# CAB39L, Calcium binding protein 39 like, Bos taurus

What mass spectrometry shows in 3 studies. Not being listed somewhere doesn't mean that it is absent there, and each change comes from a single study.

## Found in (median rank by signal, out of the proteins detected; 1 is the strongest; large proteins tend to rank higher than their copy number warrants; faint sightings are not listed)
- submandibular gland — rank 1600 of 3100 (1 study)
- testis — rank 2800 of 4400 (1 study)
- granulosa cells — rank 2900 of 4100 (1 study)